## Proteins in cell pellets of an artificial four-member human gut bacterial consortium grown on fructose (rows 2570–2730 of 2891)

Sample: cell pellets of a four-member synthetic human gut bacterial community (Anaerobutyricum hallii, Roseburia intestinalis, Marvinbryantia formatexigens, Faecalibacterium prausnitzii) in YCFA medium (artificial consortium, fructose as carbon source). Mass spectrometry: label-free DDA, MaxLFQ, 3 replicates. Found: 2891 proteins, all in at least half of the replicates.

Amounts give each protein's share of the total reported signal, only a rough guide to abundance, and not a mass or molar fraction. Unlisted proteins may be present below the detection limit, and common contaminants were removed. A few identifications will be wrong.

CS3D02G535900.1.cds1: 15 ppm, detected in 2 of 3; hypothetical protein (WP_005922661.1) from Faecalibacterium prausnitzii: 15 ppm, detected in 2 of 3; YfhO family protein (WP_134523528.1) from Roseburia intestinalis: 15 ppm; CS7B02G148000.1: 15 ppm, detected in 2 of 3; ATP synthase F1, delta subunit (EET62602.1) from Marvinbryantia formatexigens: 15 ppm, detected in 2 of 3; diguanylate cyclase (WP_006858144.1) from Roseburia intestinalis: 15 ppm, detected in 2 of 3; translation initiation factor IF-1 (WP_006857846.1): 15 ppm; ferrous iron transport protein B (WP_006857960.1) from Roseburia intestinalis: 15 ppm; bifunctional metallophosphatase/5'-nucleotidase (WP_006855398.1) from Roseburia intestinalis: 15 ppm, detected in 2 of 3; TetR family transcriptional regulator (WP_099357339.1) from Faecalibacterium prausnitzii: 15 ppm, detected in 2 of 3; TetR family transcriptional regulator (WP_006856422.1) from Roseburia intestinalis: 15 ppm, detected in 2 of 3; flagellar filament capping protein FliD (WP_006857368.1) from Roseburia intestinalis: 15 ppm, detected in 2 of 3; pyridoxal-phosphate dependent enzyme (WP_005934933.1) from Faecalibacterium prausnitzii: 15 ppm, detected in 2 of 3; single-stranded-DNA-specific exonuclease RecJ (WP_005933430.1) from Faecalibacterium prausnitzii: 15 ppm; DUF1016 domain-containing protein (WP_044999559.1): 15 ppm, detected in 2 of 3; 4Fe-4S binding protein (WP_005932619.1) from Faecalibacterium prausnitzii: 15 ppm, detected in 2 of 3; methyltransferase (WP_006859169.1) from Roseburia intestinalis: 15 ppm, detected in 2 of 3.
PTS glucose transporter subunit IIA (WP_022112008.1): 15 ppm, detected in 2 of 3; YqeG family HAD IIIA-type phosphatase (WP_006858653.1) from Roseburia intestinalis: 15 ppm; SPFH/Band 7/PHB domain protein (WP_096238992.1): 15 ppm, detected in 2 of 3; SMC-Scp complex subunit ScpB (WP_005932660.1) from Faecalibacterium prausnitzii: 15 ppm, detected in 2 of 3; tRNA uridine-5-carboxymethylaminomethyl(34) synthesis GTPase MnmE (WP_005929161.1) from Faecalibacterium prausnitzii: 15 ppm, detected in 2 of 3; undecaprenyl-phosphate glucose phosphotransferase (WP_006855878.1) from Roseburia intestinalis: 15 ppm, detected in 2 of 3; hypothetical protein (WP_006855666.1) from Roseburia intestinalis: 14 ppm, detected in 2 of 3; LTA synthase family protein (WP_006857410.1) from Roseburia intestinalis: 14 ppm, detected in 2 of 3; 2-isopropylmalate synthase (EET59390.1) from Marvinbryantia formatexigens: 14 ppm, detected in 2 of 3; ATP synthase F1 subunit epsilon (WP_006857770.1) from Roseburia intestinalis: 14 ppm; hypothetical protein BRYFOR_05232 (EET62881.1) from Marvinbryantia formatexigens: 14 ppm, detected in 2 of 3; efflux RND transporter permease subunit (WP_005929026.1) from Faecalibacterium prausnitzii: 14 ppm; ABC transporter ATP-binding protein (WP_005929453.1) from Faecalibacterium prausnitzii: 14 ppm, detected in 2 of 3; nucleoside kinase (WP_022111760.1) from Roseburia intestinalis: 14 ppm, detected in 2 of 3; hypothetical protein (WP_005934840.1) from Faecalibacterium prausnitzii: 14 ppm, detected in 2 of 3; DUF262 domain-containing protein (WP_005934770.1) from Faecalibacterium prausnitzii: 14 ppm, detected in 2 of 3; fructose-bisphosphatase class III (WP_035395016.1) from Faecalibacterium prausnitzii: 14 ppm, detected in 2 of 3.
ABC transporter permease (WP_006859087.1) from Roseburia intestinalis: 14 ppm; histidinol dehydrogenase (WP_099357247.1) from Faecalibacterium prausnitzii: 14 ppm, detected in 2 of 3; J domain-containing protein (WP_015560827.1) from Roseburia intestinalis: 14 ppm, detected in 2 of 3; helix-turn-helix transcriptional regulator (WP_134523127.1) from Roseburia intestinalis: 14 ppm, detected in 2 of 3; ribosomal protein S21 (EET58220.1) from Marvinbryantia formatexigens: 14 ppm; PASTA domain-containing protein (WP_005930064.1) from Faecalibacterium prausnitzii: 14 ppm; chorismate mutase (WP_035393171.1) from Faecalibacterium prausnitzii: 14 ppm, detected in 2 of 3; hypothetical protein (WP_006856553.1) from Roseburia intestinalis: 14 ppm, detected in 2 of 3; GNAT family N-acetyltransferase (WP_005932317.1) from Faecalibacterium prausnitzii: 14 ppm, detected in 2 of 3; hypothetical protein BRYFOR_05974 (EET61782.1) from Marvinbryantia formatexigens: 14 ppm; leucine-rich repeat protein (WP_134523296.1) from Roseburia intestinalis: 14 ppm; DUF1851 domain-containing protein (WP_006859730.1) from Roseburia intestinalis: 13 ppm, detected in 2 of 3; M28 family peptidase (WP_006857436.1) from Roseburia intestinalis: 13 ppm, detected in 2 of 3; 1,4-alpha-glucan branching enzyme (EET62153.1) from Marvinbryantia formatexigens: 13 ppm; DHH family phosphoesterase (WP_006856506.1) from Roseburia intestinalis: 13 ppm, detected in 2 of 3; aspartate carbamoyltransferase (EET58550.1) from Marvinbryantia formatexigens: 13 ppm, detected in 2 of 3; peptidylprolyl isomerase (WP_021907603.1): 13 ppm, detected in 2 of 3.
hypothetical protein (WP_050762791.1) from Faecalibacterium prausnitzii: 13 ppm, detected in 2 of 3; glutamine--fructose-6-phosphate transaminase (isomerizing) (WP_096239108.1) from Anaerobutyricum hallii: 13 ppm, detected in 2 of 3; BREX-1 system adenine-specific DNA-methyltransferase PglX (WP_005929847.1) from Faecalibacterium prausnitzii: 13 ppm; CS5D02G492400.1: 13 ppm; tRNA (N(6)-L-threonylcarbamoyladenosine(37)-C(2))-methylthiotransferase MtaB (WP_006857922.1) from Roseburia intestinalis: 13 ppm, detected in 2 of 3; putative ABC transporter permease (WP_005934713.1) from Faecalibacterium prausnitzii: 13 ppm, detected in 2 of 3; ABC-F family ATP-binding cassette domain-containing protein (WP_134523274.1) from Roseburia intestinalis: 13 ppm, detected in 2 of 3; hypothetical protein (WP_006858749.1) from Roseburia intestinalis: 13 ppm, detected in 2 of 3; CS4A02G296100.1: 13 ppm, detected in 2 of 3; SDR family oxidoreductase (WP_035394644.1) from Faecalibacterium prausnitzii: 13 ppm, detected in 2 of 3; arabinosidase (WP_006856533.1) from Roseburia intestinalis: 13 ppm; glycerol-3-phosphate 1-O-acyltransferase PlsY (WP_006859075.1) from Roseburia intestinalis: 13 ppm; 4Fe-4S binding domain protein (EET62804.1) from Marvinbryantia formatexigens: 13 ppm, detected in 2 of 3; hypothetical protein (WP_006856097.1) from Roseburia intestinalis: 13 ppm; BMC domain-containing protein (WP_096241299.1) from Anaerobutyricum hallii: 13 ppm, detected in 2 of 3; CS4B02G328000.1.cds1: 13 ppm, detected in 2 of 3; 4-(cytidine 5'-diphospho)-2-C-methyl-D-erythritol kinase (WP_006855868.1) from Roseburia intestinalis: 13 ppm, detected in 2 of 3.
hypothetical protein (WP_005929767.1) from Faecalibacterium prausnitzii: 13 ppm, detected in 2 of 3; polysaccharide biosynthesis protein (WP_006856655.1) from Roseburia intestinalis: 13 ppm; peptide ABC transporter substrate-binding protein (WP_006857405.1) from Roseburia intestinalis: 13 ppm; ABC transporter ATP-binding protein (WP_099357309.1) from Faecalibacterium prausnitzii: 13 ppm, detected in 2 of 3; 6,7-dimethyl-8-ribityllumazine synthase (WP_006857205.1) from Roseburia intestinalis: 13 ppm; PTS transporter subunit EIIA (WP_096239070.1) from Anaerobutyricum hallii: 13 ppm; cardiolipin synthase (WP_008396523.1) from Faecalibacterium prausnitzii: 13 ppm, detected in 2 of 3; glycerol-3-phosphate dehydrogenase (EET61684.1) from Marvinbryantia formatexigens: 12 ppm, detected in 2 of 3; hypothetical protein (WP_021907075.1): 12 ppm, detected in 2 of 3; alpha-glycosidase (WP_044998818.1) from Roseburia intestinalis: 12 ppm, detected in 2 of 3; HAMP domain-containing histidine kinase (WP_006855392.1) from Roseburia intestinalis: 12 ppm; D-alanyl-D-alanine carboxypeptidase (WP_005935129.1) from Faecalibacterium prausnitzii: 12 ppm, detected in 2 of 3; CS6D02G283300.1.cds1: 12 ppm; hypothetical protein (WP_005936434.1) from Faecalibacterium prausnitzii: 12 ppm, detected in 2 of 3; ABC transporter ATP-binding protein (WP_006858146.1) from Roseburia intestinalis: 12 ppm; penicillin-binding protein (WP_022112982.1) from Roseburia intestinalis: 12 ppm; asparagine synthase (glutamine-hydrolyzing) (WP_006855894.1) from Roseburia intestinalis: 12 ppm, detected in 2 of 3.
neopullulanase 1 (EET60546.1) from Marvinbryantia formatexigens: 12 ppm, detected in 2 of 3; ribosome-associated translation inhibitor RaiA (WP_021908115.1): 12 ppm, detected in 2 of 3; DNA polymerase III subunit alpha (WP_118591948.1) from Roseburia intestinalis: 12 ppm; ABC transporter substrate-binding protein (WP_006857451.1) from Roseburia intestinalis: 12 ppm; hypothetical protein (WP_006856645.1) from Roseburia intestinalis: 12 ppm; ABC-ATPase domain-containing protein (WP_006858589.1) from Roseburia intestinalis: 12 ppm, detected in 2 of 3; 5-bromo-4-chloroindolyl phosphate hydrolysis protein (WP_099357223.1) from Faecalibacterium prausnitzii: 12 ppm, detected in 2 of 3; signaling protein consisting of a modified GGDEF domain and a DHH domain protein (WP_099357315.1) from Faecalibacterium prausnitzii: 12 ppm, detected in 2 of 3; penicillin-binding protein, transpeptidase domain protein (EET61579.1) from Marvinbryantia formatexigens: 12 ppm; hypothetical protein (WP_005934870.1) from Faecalibacterium prausnitzii: 12 ppm, detected in 2 of 3; FtsX-like permease family protein (WP_099357296.1) from Faecalibacterium prausnitzii: 12 ppm; hypothetical protein (WP_006856270.1) from Roseburia intestinalis: 12 ppm; response regulator (WP_005931669.1) from Faecalibacterium prausnitzii: 12 ppm, detected in 2 of 3; hypothetical protein BRYFOR_05529 (EET62494.1) from Marvinbryantia formatexigens: 12 ppm, detected in 2 of 3; DNA gyrase subunit B (WP_006859068.1) from Roseburia intestinalis: 12 ppm, detected in 2 of 3; histidine triad domain protein (EET58255.1) from Marvinbryantia formatexigens: 12 ppm; type III-A CRISPR-associated protein Cas10/Csm1 (WP_006855568.1) from Roseburia intestinalis: 12 ppm.
CidA/LrgA family protein (WP_099357294.1) from Faecalibacterium prausnitzii: 12 ppm, detected in 2 of 3; PKD domain-containing protein (WP_006856795.1) from Roseburia intestinalis: 12 ppm, detected in 2 of 3; hypothetical protein (WP_005931836.1) from Faecalibacterium prausnitzii: 12 ppm, detected in 2 of 3; ATP synthase F1 subunit delta (WP_006857774.1) from Roseburia intestinalis: 12 ppm, detected in 2 of 3; DUF1819 family protein (WP_007882141.1) from Faecalibacterium prausnitzii: 12 ppm, detected in 2 of 3; ABC transporter ATP-binding protein (WP_005933713.1) from Faecalibacterium prausnitzii: 12 ppm, detected in 2 of 3; DUF1016 domain-containing protein (WP_006859382.1) from Roseburia intestinalis: 12 ppm, detected in 2 of 3; CS4B02G017500.1: 12 ppm, detected in 2 of 3; energy-coupling factor transporter transmembrane protein EcfT (WP_005934862.1) from Faecalibacterium prausnitzii: 12 ppm, detected in 2 of 3; hypothetical protein (WP_005934515.1) from Faecalibacterium prausnitzii: 12 ppm, detected in 2 of 3; excinuclease ABC subunit UvrB (WP_005930935.1) from Faecalibacterium prausnitzii: 12 ppm, detected in 2 of 3; hypothetical protein (WP_006859630.1) from Roseburia intestinalis: 12 ppm; ribosome assembly RNA-binding protein YhbY (WP_021907474.1) from Anaerobutyricum hallii: 12 ppm, detected in 2 of 3; shikimate kinase (WP_005928434.1) from Faecalibacterium prausnitzii: 12 ppm, detected in 2 of 3; GntR family transcriptional regulator (WP_035394499.1) from Faecalibacterium prausnitzii: 12 ppm; hypothetical protein (WP_006856228.1) from Roseburia intestinalis: 12 ppm, detected in 2 of 3; peptidase M16C associated, partial (EET60010.1) from Marvinbryantia formatexigens: 12 ppm, detected in 2 of 3.
DUF87 domain-containing protein (WP_044998786.1) from Roseburia intestinalis: 12 ppm; hypothetical protein (WP_005936353.1) from Faecalibacterium prausnitzii: 11 ppm; cation-translocating P-type ATPase (WP_015520549.1) from Roseburia intestinalis: 11 ppm; DNA mismatch repair endonuclease MutL (WP_005934383.1) from Faecalibacterium prausnitzii: 11 ppm; hypothetical protein BRYFOR_09284 (EET58824.1) from Marvinbryantia formatexigens: 11 ppm; ABC transporter ATP-binding protein (WP_006857733.1) from Roseburia intestinalis: 11 ppm; hypothetical protein (WP_005930014.1) from Faecalibacterium prausnitzii: 11 ppm; hypothetical protein (WP_005934860.1) from Faecalibacterium prausnitzii: 11 ppm, detected in 2 of 3; MATE family efflux transporter (WP_050762769.1) from Faecalibacterium prausnitzii: 11 ppm, detected in 2 of 3; serine--tRNA ligase (WP_096238916.1) from Anaerobutyricum hallii: 11 ppm, detected in 2 of 3; hypothetical protein (WP_005930729.1) from Faecalibacterium prausnitzii: 11 ppm, detected in 2 of 3; DUF370 domain-containing protein (WP_006856054.1) from Roseburia intestinalis: 11 ppm, detected in 2 of 3; J domain-containing protein (WP_005930092.1) from Faecalibacterium prausnitzii: 11 ppm, detected in 2 of 3; NlpC/P60 family protein (EET59615.1) from Marvinbryantia formatexigens: 11 ppm, detected in 2 of 3; hypothetical protein (WP_005934859.1) from Faecalibacterium prausnitzii: 11 ppm, detected in 2 of 3; chromosome segregation protein SMC (WP_044999456.1) from Roseburia intestinalis: 11 ppm; glycosyl hydrolase family 3 N-terminal domain protein (EET62827.1) from Marvinbryantia formatexigens: 11 ppm.
methionine--tRNA ligase (EET58413.1) from Marvinbryantia formatexigens: 11 ppm, detected in 2 of 3; methyl-accepting chemotaxis protein (WP_006855944.1) from Roseburia intestinalis: 11 ppm; glycogen debranching protein (WP_006857880.1) from Roseburia intestinalis: 11 ppm, detected in 2 of 3; GNAT family N-acetyltransferase (WP_099357337.1) from Faecalibacterium prausnitzii: 11 ppm, detected in 2 of 3; restriction endonuclease subunit S (WP_099357271.1) from Faecalibacterium prausnitzii: 11 ppm, detected in 2 of 3; DUF5110 domain-containing protein (WP_006855577.1) from Roseburia intestinalis: 11 ppm; redox-active protein (WP_005934047.1) from Faecalibacterium prausnitzii: 11 ppm; putative DNA gyrase, A subunit (EET58622.1) from Marvinbryantia formatexigens: 10 ppm; CDP-diacylglycerol--glycerol-3-phosphate 3-phosphatidyltransferase (WP_006856058.1) from Roseburia intestinalis: 10 ppm, detected in 2 of 3; DNA mismatch repair protein MutS (WP_044999411.1) from Roseburia intestinalis: 10 ppm; carbamoyl-phosphate synthase, large subunit (EET61454.1) from Marvinbryantia formatexigens: 10 ppm; chromosome segregation protein SMC (WP_099357237.1) from Faecalibacterium prausnitzii: 10 ppm; hypothetical protein (WP_006857350.1) from Roseburia intestinalis: 10 ppm, detected in 2 of 3; hypothetical protein (WP_134523358.1) from Roseburia intestinalis: 10 ppm; sortase B signal domain, QVPTGV class (EET59618.1) from Marvinbryantia formatexigens: 10 ppm; EAL domain-containing protein (WP_006859168.1) from Roseburia intestinalis: 10 ppm; type I restriction endonuclease subunit R (WP_005934771.1) from Faecalibacterium prausnitzii: 10 ppm.
histidinol-phosphate transaminase (WP_005929653.1) from Faecalibacterium prausnitzii: 10 ppm, detected in 2 of 3; glycerol-3-phosphate 1-O-acyltransferase PlsY (WP_005932953.1) from Faecalibacterium prausnitzii: 10 ppm, detected in 2 of 3; LPXTG-motif cell wall anchor domain protein (EET59392.1) from Marvinbryantia formatexigens: 10 ppm; hypothetical protein BRYFOR_05261 (EET62910.1) from Marvinbryantia formatexigens: 10 ppm; fibronectin type III domain-containing protein (WP_118589920.1) from Roseburia intestinalis: 10 ppm; hypothetical protein BRYFOR_05311 (EET62960.1) from Marvinbryantia formatexigens: 10 ppm, detected in 2 of 3; 23S rRNA (uracil(1939)-C(5))-methyltransferase RlmD (WP_006857230.1) from Roseburia intestinalis: 10 ppm, detected in 2 of 3; type II toxin-antitoxin system RelE/ParE family toxin (WP_099357335.1) from Faecalibacterium prausnitzii: 10 ppm, detected in 2 of 3.